## ftsH (ATP-dependent zinc metalloprotease FtsH) in Bacillus subtilis [P37476]

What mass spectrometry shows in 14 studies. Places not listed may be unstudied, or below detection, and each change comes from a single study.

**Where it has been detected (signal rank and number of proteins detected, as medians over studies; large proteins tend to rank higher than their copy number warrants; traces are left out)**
spores	no. 60 of 1500 (2 studies, 47 to 73)
pellicle biofilm	no. 160 of 2500 (1 study)
cultured cells	no. 140 of 1600 (9 studies, middle half 120 to 180)
spores and germinating cells	no. 460 of 1500 (1 study)

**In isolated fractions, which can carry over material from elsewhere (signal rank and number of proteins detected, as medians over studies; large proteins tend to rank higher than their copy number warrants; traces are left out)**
cultured cells, cytosol	no. 310 of 1100 (1 study)
cultured cells, soluble fraction	no. 480 of 1700 (1 study)

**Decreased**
3% ethanol (60 min) vs untreated, in rsbRA/rsbS stop-codon strain — Bacillus subtilis PY79 cells with stop codons in rsbRA and rsbS and deletion of other stressosome components — 1.5x (n=3)